== Dihydrouridine ==

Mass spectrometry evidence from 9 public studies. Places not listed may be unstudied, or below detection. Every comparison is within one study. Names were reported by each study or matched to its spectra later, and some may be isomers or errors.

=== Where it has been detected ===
blood serum (Homo sapiens)	4 studies
feces (Homo sapiens)	1 study
urine (Homo sapiens)	1 study
feces (Mus musculus)	1 study
CD8+ T cells (Mus musculus)	1 study
cultured cells (Trypanosoma brucei brucei)	1 study

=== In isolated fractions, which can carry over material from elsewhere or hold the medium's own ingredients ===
cultured cells, mRNA-enriched RNA (Thermococcus sp. AM4)	1 study